FTSH5, ATP-dependent zinc metalloprotease FTSH 5, mitochondrial, Oryza sativa

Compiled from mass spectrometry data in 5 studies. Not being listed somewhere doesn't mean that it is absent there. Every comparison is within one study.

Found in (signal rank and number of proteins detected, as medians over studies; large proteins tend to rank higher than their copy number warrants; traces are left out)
  leaf | #840 of 6200 (5 studies, 360 to 1900)
  seed | #1200 of 6000 (1 study)
  leaf (Oryza sativa with Magnaporthe oryzae) | #1200 of 2300 (1 study)